Title: Arabidopsis thaliana NAD(P)-binding Rossmann-fold superfamily protein (EMB2799)

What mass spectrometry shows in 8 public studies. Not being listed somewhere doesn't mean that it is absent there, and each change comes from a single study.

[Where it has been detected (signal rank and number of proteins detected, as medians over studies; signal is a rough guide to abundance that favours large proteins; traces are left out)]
- leaf	no. 1300 of 2100 (3 studies, 910 to 1700)
- seed	no. 2200 of 4600 (2 studies, 760 to 3700)
- shoot	no. 2200 of 3700 (1 study)

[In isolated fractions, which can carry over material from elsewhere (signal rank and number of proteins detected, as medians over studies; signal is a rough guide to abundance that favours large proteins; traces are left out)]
- cell suspension culture, soluble fraction	no. 610 of 6000 (1 study)
- cotyledon, soluble fraction	no. 480 of 1800 (1 study)